Title: Toxoplasma gondii Uncharacterized protein (TGGT1_306190)

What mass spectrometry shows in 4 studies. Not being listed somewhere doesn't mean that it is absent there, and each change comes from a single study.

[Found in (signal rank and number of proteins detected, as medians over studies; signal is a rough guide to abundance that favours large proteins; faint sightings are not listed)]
* tachyzoites	no. 1000 of 4800 (2 studies, 780 to 1300)

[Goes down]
* iron depletion (deferoxamine) vs control [Toxoplasma gondii GT1 tachyzoites purified from infected human foreskin fibroblast cultures]: 2.6× (n=3)
* 1% oxygen vs 21% oxygen, in parasites with wild-type TgPRO [Toxoplasma gondii tachyzoites (RH dKU80 background) complemented with TgPRO, grown in human fibroblasts and isolated]: 1.4× (n=3)

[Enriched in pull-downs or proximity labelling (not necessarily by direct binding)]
* MyoL-Ty pull-down vs control pull-down [anti-Ty immunoprecipitations from soluble lysate of Toxoplasma gondii tachyzoites]: 4.5× (n=3)